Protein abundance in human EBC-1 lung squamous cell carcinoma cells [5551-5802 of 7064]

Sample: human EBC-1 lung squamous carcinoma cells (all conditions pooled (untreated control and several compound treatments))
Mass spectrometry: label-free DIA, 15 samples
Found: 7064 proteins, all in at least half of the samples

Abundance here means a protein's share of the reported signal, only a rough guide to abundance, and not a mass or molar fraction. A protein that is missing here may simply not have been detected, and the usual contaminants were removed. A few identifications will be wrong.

{"gene": "CRTC1", "protein name": "CREB-regulated transcription coactivator 1", "amount (ppm)": 17}
{"gene": "DNAJB14", "protein name": "DnaJ homolog subfamily B member 14", "amount (ppm)": 17}
{"gene": "CENPS", "protein name": "Centromere protein S", "amount (ppm)": 17}
{"gene": "FAM174B", "protein name": "Membrane protein FAM174B", "amount (ppm)": 17}
{"gene": "SEC14L1", "protein name": "SEC14-like protein 1", "amount (ppm)": 17}
{"gene": "RAB38", "protein name": "Ras-related protein Rab-38", "amount (ppm)": 17}
{"gene": "HBP1", "protein name": "HMG box-containing protein 1", "amount (ppm)": 17}
{"gene": "C15orf39", "protein name": "Uncharacterized protein C15orf39", "amount (ppm)": 17}
{"gene": "SDHC", "protein name": "Succinate dehydrogenase cytochrome b560 subunit, mitochondrial", "amount (ppm)": 17}
{"gene": "FA2H", "protein name": "Fatty acid 2-hydroxylase", "amount (ppm)": 17}
{"gene": "WBP4", "protein name": "WW domain-binding protein 4", "amount (ppm)": 17}
{"gene": "RRM2B", "protein name": "Ribonucleoside-diphosphate reductase subunit M2 B", "amount (ppm)": 17}
{"gene": "TCF3", "protein name": "Transcription factor E2-alpha", "amount (ppm)": 17}
{"gene": "FOXP1", "protein name": "Forkhead box protein P1", "amount (ppm)": 17}
{"gene": "ANKRD35", "protein name": "Ankyrin repeat domain-containing protein 35", "amount (ppm)": 17}
{"gene": "A8K8U3", "protein name": "Calcium-transporting ATPase", "amount (ppm)": 17}
{"gene": "ARFRP1", "protein name": "ADP-ribosylation factor-related protein 1", "amount (ppm)": 17}
{"gene": "B3GALT6", "protein name": "Beta-1,3-galactosyltransferase 6", "amount (ppm)": 17}
{"gene": "ELOVL1", "protein name": "Very long chain fatty acid elongase 1", "amount (ppm)": 17}
{"gene": "MYCBP2", "protein name": "E3 ubiquitin-protein ligase MYCBP2", "amount (ppm)": 17}
{"gene": "PABIR1", "protein name": "PPP2R1A-PPP2R2A-interacting phosphatase regulator 1", "amount (ppm)": 17}
{"gene": "USP54", "protein name": "Ubiquitin carboxyl-terminal hydrolase 54", "amount (ppm)": 17}
{"gene": "RGL2", "protein name": "Ral guanine nucleotide dissociation stimulator-like 2", "amount (ppm)": 16}
{"gene": "CAMKK2", "protein name": "Calcium/calmodulin-dependent protein kinase kinase 2", "amount (ppm)": 16}
{"gene": "NCOA6", "protein name": "Nuclear receptor coactivator 6", "amount (ppm)": 16}
{"gene": "NARF", "protein name": "Nuclear prelamin A recognition factor", "amount (ppm)": 16}
{"gene": "PADI2", "protein name": "Protein-arginine deiminase type-2", "amount (ppm)": 16}
{"gene": "NEPRO", "protein name": "Nucleolus and neural progenitor protein", "amount (ppm)": 16}
{"gene": "ACADS", "protein name": "Short-chain specific acyl-CoA dehydrogenase, mitochondrial", "amount (ppm)": 16}
{"gene": "TERF1", "protein name": "Telomeric repeat-binding factor 1", "amount (ppm)": 16}
{"gene": "NEBL", "protein name": "Nebulette", "amount (ppm)": 16}
{"gene": "CYTH2", "protein name": "Cytohesin-2", "amount (ppm)": 16}
{"gene": "VPS41", "protein name": "Vacuolar protein sorting-associated protein 41 homolog", "amount (ppm)": 16}
{"gene": "XIAP", "protein name": "E3 ubiquitin-protein ligase XIAP", "amount (ppm)": 16}
{"gene": "NUDT8", "protein name": "Mitochondrial coenzyme A diphosphatase NUDT8", "amount (ppm)": 16}
{"gene": "DTWD2", "protein name": "tRNA-uridine aminocarboxypropyltransferase 2", "amount (ppm)": 16}
{"gene": "LRCH1", "protein name": "Leucine-rich repeat and calponin homology domain-containing protein 1", "amount (ppm)": 16}
{"gene": "IKZF2", "protein name": "Zinc finger protein Helios", "amount (ppm)": 16}
{"gene": "PIK3CA", "protein name": "Phosphatidylinositol 4,5-bisphosphate 3-kinase catalytic subunit alpha isoform", "amount (ppm)": 16}
{"gene": "CYP4F11", "protein name": "Cytochrome P450 4F11", "amount (ppm)": 16}
{"gene": "ALAD", "protein name": "Delta-aminolevulinic acid dehydratase", "amount (ppm)": 16}
{"gene": "SAYSD1", "protein name": "SAYSvFN domain-containing protein 1", "amount (ppm)": 16}
{"gene": "TMEM87B", "protein name": "Transmembrane protein 87B", "amount (ppm)": 16}
{"gene": "DDX60", "protein name": "Probable ATP-dependent RNA helicase DDX60", "amount (ppm)": 16}
{"gene": "TYW3", "protein name": "tRNA wybutosine-synthesizing protein 3 homolog", "amount (ppm)": 16}
{"gene": "CHD1L", "protein name": "Chromodomain-helicase-DNA-binding protein 1-like", "amount (ppm)": 16}
{"gene": "PAAF1", "protein name": "Proteasomal ATPase-associated factor 1", "amount (ppm)": 16}
{"gene": "SMAD5", "protein name": "Mothers against decapentaplegic homolog 5", "amount (ppm)": 16}
{"gene": "TAB2", "protein name": "TGF-beta-activated kinase 1 and MAP3K7-binding protein 2", "amount (ppm)": 16}
{"gene": "RPUSD4", "protein name": "Pseudouridylate synthase RPUSD4, mitochondrial", "amount (ppm)": 16}
{"gene": "STAP2", "protein name": "Signal-transducing adaptor protein 2", "amount (ppm)": 16}
{"gene": "SENP2", "protein name": "Sentrin-specific protease 2", "amount (ppm)": 16}
{"gene": "PPP2R5A", "protein name": "Serine/threonine-protein phosphatase 2A 56 kDa regulatory subunit alpha isoform", "amount (ppm)": 16}
{"gene": "KLHDC4", "protein name": "Kelch domain-containing protein 4", "amount (ppm)": 16}
{"gene": "C16orf74", "protein name": "Uncharacterized protein C16orf74", "amount (ppm)": 16}
{"gene": "MYO9B", "protein name": "Unconventional myosin-IXb", "amount (ppm)": 16}
{"gene": "DPY19L1", "protein name": "Protein C-mannosyl-transferase DPY19L1", "amount (ppm)": 16}
{"gene": "NKIRAS2", "protein name": "NF-kappa-B inhibitor-interacting Ras-like protein 2", "amount (ppm)": 16}
{"gene": "CORO1A", "protein name": "Coronin-1A", "amount (ppm)": 16}
{"gene": "UNC84A", "protein name": "Unc-84 homolog A (C. elegans)", "amount (ppm)": 16}
{"gene": "UEVLD", "protein name": "Ubiquitin-conjugating enzyme E2 variant 3", "amount (ppm)": 16}
{"gene": "PNKD", "protein name": "Probable thioesterase PNKD", "amount (ppm)": 16}
{"gene": "FAM241A", "protein name": "Uncharacterized protein FAM241A", "amount (ppm)": 16}
{"gene": "SSH1", "protein name": "Protein phosphatase Slingshot homolog 1", "amount (ppm)": 16}
{"gene": "ARVCF", "protein name": "Splicing regulator ARVCF", "amount (ppm)": 16}
{"gene": "CNOT4", "protein name": "CCR4-NOT transcription complex subunit 4", "amount (ppm)": 16}
{"gene": "SCML2", "protein name": "Sex comb on midleg-like protein 2", "amount (ppm)": 16}
{"gene": "PARP12", "protein name": "Protein mono-ADP-ribosyltransferase PARP12", "amount (ppm)": 16}
{"gene": "RPP38", "protein name": "Ribonuclease P protein subunit p38", "amount (ppm)": 16}
{"gene": "LNX1", "protein name": "E3 ubiquitin-protein ligase LNX", "amount (ppm)": 16}
{"gene": "RNF13", "protein name": "E3 ubiquitin-protein ligase RNF13", "amount (ppm)": 16}
{"gene": "TACC2", "protein name": "Transforming acidic coiled-coil-containing protein 2", "amount (ppm)": 16}
{"gene": "KANSL1", "protein name": "KAT8 regulatory NSL complex subunit 1", "amount (ppm)": 16}
{"gene": "TBC1D4", "protein name": "TBC1 domain family member 4", "amount (ppm)": 16}
{"gene": "FKBP7", "protein name": "Peptidyl-prolyl cis-trans isomerase FKBP7", "amount (ppm)": 16}
{"gene": "NOA1", "protein name": "Nitric oxide-associated protein 1", "amount (ppm)": 16}
{"gene": "CABIN1", "protein name": "Calcineurin-binding protein cabin-1", "amount (ppm)": 16}
{"gene": "LDB1", "protein name": "LIM domain-binding protein 1", "amount (ppm)": 16}
{"gene": "ZNF740", "protein name": "Zinc finger protein 740", "amount (ppm)": 16}
{"gene": "GMEB1", "protein name": "Glucocorticoid modulatory element-binding protein 1", "amount (ppm)": 16}
{"gene": "COMMD7", "protein name": "COMM domain-containing protein 7", "amount (ppm)": 16}
{"gene": "RPS6KB2", "protein name": "Ribosomal protein S6 kinase beta-2", "amount (ppm)": 16}
{"gene": "FRA10AC1", "protein name": "Protein FRA10AC1", "amount (ppm)": 16}
{"gene": "GPC3", "protein name": "Glypican 3", "amount (ppm)": 16}
{"gene": "ZNF655", "protein name": "Zinc finger protein 655", "amount (ppm)": 16}
{"gene": "SLC12A4", "protein name": "Solute carrier family 12 member 4", "amount (ppm)": 16}
{"gene": "EDEM3", "protein name": "ER degradation-enhancing alpha-mannosidase-like protein 3", "amount (ppm)": 16}
{"gene": "PTPRE", "protein name": "Receptor-type tyrosine-protein phosphatase epsilon", "amount (ppm)": 16}
{"gene": "AVEN", "protein name": "Cell death regulator Aven", "amount (ppm)": 16}
{"gene": "EPS8L1", "protein name": "Epidermal growth factor receptor kinase substrate 8-like protein 1", "amount (ppm)": 16}
{"gene": "AGAP3", "protein name": "Arf-GAP with GTPase, ANK repeat and PH domain-containing protein 3", "amount (ppm)": 16}
{"gene": "FGFR1OP2", "protein name": "FGFR1 oncogene partner 2", "amount (ppm)": 16}
{"gene": "PHC3", "protein name": "Polyhomeotic-like protein 3", "amount (ppm)": 16}
{"gene": "CLK3", "protein name": "Dual specificity protein kinase CLK3", "amount (ppm)": 16}
{"gene": "ESRRA", "protein name": "Steroid hormone receptor ERR1", "amount (ppm)": 16}
{"gene": "CLDN3", "protein name": "Claudin-3", "amount (ppm)": 16}
{"gene": "MAPK7", "protein name": "Mitogen-activated protein kinase 7", "amount (ppm)": 16}
{"gene": "PUS3", "protein name": "tRNA pseudouridine(38/39) synthase", "amount (ppm)": 16}
{"gene": "TECPR1", "protein name": "Tectonin beta-propeller repeat-containing protein 1", "amount (ppm)": 16}
{"gene": "CP", "protein name": "Ceruloplasmin", "amount (ppm)": 16}
{"gene": "BRD1", "protein name": "Bromodomain-containing protein 1", "amount (ppm)": 16}
{"gene": "TMEM38B", "protein name": "Trimeric intracellular cation channel type B", "amount (ppm)": 16}
{"gene": "TRIM2", "protein name": "Tripartite motif-containing protein 2", "amount (ppm)": 16}
{"gene": "DMAC2L", "protein name": "ATP synthase subunit s, mitochondrial", "amount (ppm)": 16}
{"gene": "TTF2", "protein name": "Transcription termination factor 2", "amount (ppm)": 16}
{"gene": "TTMP", "protein name": "TPA-induced transmembrane protein", "amount (ppm)": 16}
{"gene": "DKFZp781E0833", "protein name": "Uncharacterized protein DKFZp781E0833", "amount (ppm)": 16}
{"gene": "ZDHHC20", "protein name": "Palmitoyltransferase ZDHHC20", "amount (ppm)": 16}
{"gene": "MTHFR", "protein name": "Methylenetetrahydrofolate reductase (NADPH)", "amount (ppm)": 16}
{"gene": "RNF31", "protein name": "E3 ubiquitin-protein ligase RNF31", "amount (ppm)": 16}
{"gene": "UBL7", "protein name": "Ubiquitin-like protein 7", "amount (ppm)": 16}
{"gene": "PUSL1", "protein name": "tRNA pseudouridine synthase-like 1", "amount (ppm)": 16}
{"gene": "MINDY3", "protein name": "Ubiquitin carboxyl-terminal hydrolase MINDY-3", "amount (ppm)": 16}
{"gene": "YTHDC2", "protein name": "3'-5' RNA helicase YTHDC2", "amount (ppm)": 16}
{"gene": "AKT1", "protein name": "RAC-alpha serine/threonine-protein kinase", "amount (ppm)": 16}
{"gene": "MAPKAP1", "protein name": "Target of rapamycin complex 2 subunit MAPKAP1", "amount (ppm)": 16}
{"gene": "NCOA4", "protein name": "Nuclear receptor coactivator 4", "amount (ppm)": 16}
{"gene": "USP25", "protein name": "Ubiquitin carboxyl-terminal hydrolase 25", "amount (ppm)": 16}
{"gene": "RBMS2", "protein name": "RNA-binding motif, single-stranded-interacting protein 2", "amount (ppm)": 16}
{"gene": "STK11IP", "protein name": "Serine/threonine-protein kinase 11-interacting protein", "amount (ppm)": 16}
{"gene": "TEPSIN", "protein name": "AP-4 complex accessory subunit Tepsin", "amount (ppm)": 16}
{"gene": "UMAD1", "protein name": "UBAP1-MVB12-associated (UMA)-domain containing protein 1", "amount (ppm)": 16}
{"gene": "NMRK1", "protein name": "Nicotinamide riboside kinase 1", "amount (ppm)": 16}
{"gene": "ANKH", "protein name": "Mineralization regulator ANKH", "amount (ppm)": 16}
{"gene": "SELENOO", "protein name": "Protein adenylyltransferase SelO, mitochondrial", "amount (ppm)": 16}
{"gene": "AFF1", "protein name": "AF4/FMR2 family member 1", "amount (ppm)": 16}
{"gene": "TMEM131", "protein name": "Transmembrane protein 131", "amount (ppm)": 16}
{"gene": "TCAF2", "protein name": "TRPM8 channel-associated factor 2", "amount (ppm)": 16}
{"gene": "DDX59", "protein name": "Probable ATP-dependent RNA helicase DDX59", "amount (ppm)": 16}
{"gene": "LDLR", "protein name": "Low-density lipoprotein receptor", "amount (ppm)": 16}
{"gene": "UBN2", "protein name": "Ubinuclein-2", "amount (ppm)": 15}
{"gene": "PAN3", "protein name": "PAN2-PAN3 deadenylation complex subunit PAN3", "amount (ppm)": 15}
{"gene": "ATRN", "protein name": "Attractin", "amount (ppm)": 15}
{"gene": "TP53INP2", "protein name": "Tumor protein p53-inducible nuclear protein 2", "amount (ppm)": 15}
{"gene": "FCSK", "protein name": "L-fucose kinase", "amount (ppm)": 15}
{"gene": "PCCB", "protein name": "Propionyl-CoA carboxylase beta chain, mitochondrial", "amount (ppm)": 15}
{"gene": "ZFAND3", "protein name": "AN1-type zinc finger protein 3", "amount (ppm)": 15}
{"gene": "AFG2B", "protein name": "ATPase family gene 2 protein homolog B", "amount (ppm)": 15}
{"gene": "MOB2", "protein name": "MOB kinase activator 2", "amount (ppm)": 15}
{"gene": "RMC1", "protein name": "Regulator of MON1-CCZ1 complex", "amount (ppm)": 15}
{"gene": "MUL1", "protein name": "Mitochondrial ubiquitin ligase activator of NFKB 1", "amount (ppm)": 15}
{"gene": "MED23", "protein name": "Mediator of RNA polymerase II transcription subunit 23", "amount (ppm)": 15}
{"gene": "OSGEPL1", "protein name": "tRNA N6-adenosine threonylcarbamoyltransferase, mitochondrial", "amount (ppm)": 15}
{"gene": "TSC22D3", "protein name": "TSC22 domain family protein 3", "amount (ppm)": 15}
{"gene": "CENPH", "protein name": "Centromere protein H", "amount (ppm)": 15}
{"gene": "PEX16", "protein name": "Peroxisomal membrane protein PEX16", "amount (ppm)": 15}
{"gene": "IL6ST", "protein name": "Interleukin-6 receptor subunit beta", "amount (ppm)": 15}
{"gene": "CENPX", "protein name": "Centromere protein X", "amount (ppm)": 15}
{"gene": "RABL3", "protein name": "Rab-like protein 3", "amount (ppm)": 15}
{"gene": "MND1", "protein name": "Meiotic nuclear division protein 1 homolog", "amount (ppm)": 15}
{"gene": "TARBP1", "protein name": "tRNA (guanosine(18)-2'-O)-methyltransferase TARBP1", "amount (ppm)": 15}
{"gene": "PRXL2A", "protein name": "Peroxiredoxin-like 2A", "amount (ppm)": 15}
{"gene": "PARL", "protein name": "Presenilin-associated rhomboid-like protein, mitochondrial", "amount (ppm)": 15}
{"gene": "ZNF574", "protein name": "Zinc finger protein 574", "amount (ppm)": 15}
{"gene": "DUSP12", "protein name": "Dual specificity protein phosphatase 12", "amount (ppm)": 15}
{"gene": "PI4KB", "protein name": "Phosphatidylinositol 4-kinase beta", "amount (ppm)": 15}
{"gene": "ANAPC5", "protein name": "Anaphase-promoting complex subunit 5", "amount (ppm)": 15}
{"gene": "SLC38A1", "protein name": "Sodium-coupled neutral amino acid symporter 1", "amount (ppm)": 15}
{"gene": "RBBP8", "protein name": "DNA endonuclease RBBP8", "amount (ppm)": 15}
{"gene": "NAA30", "protein name": "N-alpha-acetyltransferase 30", "amount (ppm)": 15}
{"gene": "SERINC1", "protein name": "Serine incorporator 1", "amount (ppm)": 15}
{"gene": "MCEE", "protein name": "Methylmalonyl-CoA epimerase, mitochondrial", "amount (ppm)": 15}
{"gene": "SENP1", "protein name": "Sentrin-specific protease 1", "amount (ppm)": 15}
{"gene": "MTM1", "protein name": "Myotubularin", "amount (ppm)": 15}
{"gene": "ERCC4", "protein name": "DNA repair endonuclease XPF", "amount (ppm)": 15}
{"gene": "THADA", "protein name": "tRNA (32-2'-O)-methyltransferase regulator THADA", "amount (ppm)": 15}
{"gene": "BRPF1", "protein name": "Peregrin", "amount (ppm)": 15}
{"gene": "EAF1", "protein name": "ELL-associated factor 1", "amount (ppm)": 15}
{"gene": "ZHX1", "protein name": "Zinc fingers and homeoboxes protein 1", "amount (ppm)": 15}
{"gene": "TMEM168", "protein name": "Transmembrane protein 168", "amount (ppm)": 15}
{"gene": "COL4A5", "protein name": "Collagen alpha-5(IV) chain", "amount (ppm)": 15}
{"gene": "MEGF8", "protein name": "Multiple epidermal growth factor-like domains protein 8", "amount (ppm)": 15}
{"gene": "HAUS7", "protein name": "HAUS augmin-like complex subunit 7", "amount (ppm)": 15}
{"gene": "FANCD2", "protein name": "Fanconi anemia group D2 protein", "amount (ppm)": 15}
{"gene": "SELENOK", "protein name": "Selenoprotein K", "amount (ppm)": 15}
{"gene": "ATP6V0A2", "protein name": "V-type proton ATPase 116 kDa subunit a 2", "amount (ppm)": 15}
{"gene": "P3H4", "protein name": "Endoplasmic reticulum protein SC65", "amount (ppm)": 15}
{"gene": "RCSD1", "protein name": "CapZ-interacting protein", "amount (ppm)": 15}
{"gene": "SNRNP35", "protein name": "U11/U12 small nuclear ribonucleoprotein 35 kDa protein", "amount (ppm)": 15}
{"gene": "FBXO30", "protein name": "F-box only protein 30", "amount (ppm)": 15}
{"gene": "IFT74", "protein name": "Intraflagellar transport protein 74 homolog", "amount (ppm)": 15}
{"gene": "LDOC1", "protein name": "Protein LDOC1", "amount (ppm)": 15}
{"gene": "PCMTD1", "protein name": "Protein-L-isoaspartate O-methyltransferase domain-containing protein 1", "amount (ppm)": 15}
{"gene": "SVIP", "protein name": "Small VCP/p97-interacting protein", "amount (ppm)": 15}
{"gene": "NDUFAF6", "protein name": "NADH dehydrogenase (ubiquinone) complex I, assembly factor 6", "amount (ppm)": 15}
{"gene": "RAB11FIP5", "protein name": "Rab11 family-interacting protein 5", "amount (ppm)": 15}
{"gene": "SLC35A4", "protein name": "SLC35A4 upstream open reading frame protein", "amount (ppm)": 15}
{"gene": "CDK7", "protein name": "Cyclin-dependent kinase 7", "amount (ppm)": 15}
{"gene": "LRCH3", "protein name": "DISP complex protein LRCH3", "amount (ppm)": 15}
{"gene": "AASS", "protein name": "Alpha-aminoadipic semialdehyde synthase, mitochondrial", "amount (ppm)": 15}
{"gene": "TSC2", "protein name": "Tuberin", "amount (ppm)": 15}
{"gene": "PRSS23", "protein name": "Serine protease 23", "amount (ppm)": 15}
{"gene": "BCKDHB", "protein name": "2-oxoisovalerate dehydrogenase subunit beta, mitochondrial", "amount (ppm)": 15}
{"gene": "PHF10", "protein name": "PHD finger protein 10", "amount (ppm)": 15}
{"gene": "CDCA2", "protein name": "Cell division cycle-associated protein 2", "amount (ppm)": 15}
{"gene": "POLG2", "protein name": "DNA polymerase subunit gamma-2", "amount (ppm)": 15}
{"gene": "IFI30", "protein name": "Gamma-interferon-inducible lysosomal thiol reductase", "amount (ppm)": 15}
{"gene": "SLCO4A1", "protein name": "Solute carrier organic anion transporter family member 4A1", "amount (ppm)": 15}
{"gene": "TIMP1", "protein name": "Metalloproteinase inhibitor 1", "amount (ppm)": 15}
{"gene": "SELENOF", "protein name": "Selenoprotein F", "amount (ppm)": 15}
{"gene": "NEK1", "protein name": "Serine/threonine-protein kinase Nek1", "amount (ppm)": 15}
{"gene": "CDC42EP4", "protein name": "Cdc42 effector protein 4", "amount (ppm)": 15}
{"gene": "Mgu", "protein name": "Uroporphyrinogen-III synthase", "amount (ppm)": 15}
{"gene": "CHM", "protein name": "Rab proteins geranylgeranyltransferase component A 1", "amount (ppm)": 15}
{"gene": "OSCP1", "protein name": "Protein OSCP1", "amount (ppm)": 15}
{"gene": "IFT122", "protein name": "Intraflagellar transport protein 122 homolog", "amount (ppm)": 15}
{"gene": "IPO13", "protein name": "Importin-13", "amount (ppm)": 15}
{"gene": "CHD2", "protein name": "Chromodomain-helicase-DNA-binding protein 2", "amount (ppm)": 15}
{"gene": "COQ3", "protein name": "Ubiquinone biosynthesis O-methyltransferase, mitochondrial", "amount (ppm)": 15}
{"gene": "APC", "protein name": "Adenomatous polyposis coli protein", "amount (ppm)": 15}
{"gene": "USP4", "protein name": "Ubiquitin carboxyl-terminal hydrolase 4", "amount (ppm)": 15}
{"gene": "B2RDX5", "protein name": "threonine--tRNA ligase", "amount (ppm)": 15}
{"gene": "CLASRP", "protein name": "CLK4-associating serine/arginine rich protein", "amount (ppm)": 15}
{"gene": "ZBTB44", "protein name": "Zinc finger and BTB domain-containing protein 44", "amount (ppm)": 15}
{"gene": "KIFAP3", "protein name": "Kinesin-associated protein 3", "amount (ppm)": 15}
{"gene": "SCAI", "protein name": "Protein SCAI", "amount (ppm)": 15}
{"gene": "FBRS", "protein name": "Probable fibrosin-1", "amount (ppm)": 15}
{"gene": "C1orf50", "protein name": "Uncharacterized protein C1orf50", "amount (ppm)": 15}
{"gene": "MLXIP", "protein name": "MLX-interacting protein", "amount (ppm)": 15}
{"gene": "UBE2J1", "protein name": "Ubiquitin-conjugating enzyme E2 J1", "amount (ppm)": 15}
{"gene": "SCRN3", "protein name": "Secernin-3", "amount (ppm)": 15}
{"gene": "AMN1", "protein name": "Protein AMN1 homolog", "amount (ppm)": 15}
{"gene": "ARHGEF35", "protein name": "Rho guanine nucleotide exchange factor 35", "amount (ppm)": 15}
{"gene": "TMEM30B", "protein name": "Cell cycle control protein 50B", "amount (ppm)": 15}
{"gene": "RMI1", "protein name": "RecQ-mediated genome instability protein 1", "amount (ppm)": 15}
{"gene": "OMA1", "protein name": "Metalloendopeptidase OMA1, mitochondrial", "amount (ppm)": 15}
{"gene": "LRP5", "protein name": "Low-density lipoprotein receptor-related protein 5", "amount (ppm)": 15}
{"gene": "ATXN7L1", "protein name": "Ataxin-7-like protein 1", "amount (ppm)": 15}
{"gene": "PRDM10", "protein name": "PR domain zinc finger protein 10", "amount (ppm)": 15}
{"gene": "POLR3K", "protein name": "DNA-directed RNA polymerase III subunit RPC10", "amount (ppm)": 15}
{"gene": "MAFK", "protein name": "MAFK protein", "amount (ppm)": 15}
{"gene": "MTPAP", "protein name": "Poly(A) RNA polymerase, mitochondrial", "amount (ppm)": 15}
{"gene": "NCOA7", "protein name": "Nuclear receptor coactivator 7", "amount (ppm)": 15}
{"gene": "C11orf52", "protein name": "Uncharacterized protein C11orf52", "amount (ppm)": 15}
{"gene": "SP2", "protein name": "Transcription factor Sp2", "amount (ppm)": 15}
{"gene": "SLC30A1", "protein name": "Proton-coupled zinc antiporter SLC30A1", "amount (ppm)": 15}
{"gene": "RBM38", "protein name": "RNA-binding protein 38", "amount (ppm)": 15}
{"gene": "ZBTB11", "protein name": "Zinc finger and BTB domain-containing protein 11", "amount (ppm)": 15}
{"gene": "SURF1", "protein name": "Surfeit locus protein 1", "amount (ppm)": 15}
{"gene": "FAM83B", "protein name": "Protein FAM83B", "amount (ppm)": 15}
{"gene": "MAP3K20", "protein name": "Mitogen-activated protein kinase kinase kinase 20", "amount (ppm)": 15}
{"gene": "INTS8", "protein name": "Integrator complex subunit 8", "amount (ppm)": 15}
{"gene": "TIMM23", "protein name": "Mitochondrial import inner membrane translocase subunit Tim23", "amount (ppm)": 15}
{"gene": "MGAT2", "protein name": "Alpha-1,6-mannosyl-glycoprotein 2-beta-N-acetylglucosaminyltransferase", "amount (ppm)": 15}
{"gene": "EFR3A", "protein name": "Protein EFR3 homolog A", "amount (ppm)": 15}
{"gene": "MTCL2", "protein name": "Microtubule cross-linking factor 2", "amount (ppm)": 15}
{"gene": "TPRN", "protein name": "Taperin", "amount (ppm)": 15}
{"gene": "RBM23", "protein name": "Probable RNA-binding protein 23", "amount (ppm)": 15}
{"gene": "SRR", "protein name": "Serine racemase", "amount (ppm)": 15}
{"gene": "MBTPS1", "protein name": "Membrane-bound transcription factor site-1 protease", "amount (ppm)": 15}
{"gene": "BCL7C", "protein name": "B-cell CLL/lymphoma 7 protein family member C", "amount (ppm)": 15}
{"gene": "NAB2", "protein name": "NGFI-A-binding protein 2", "amount (ppm)": 15}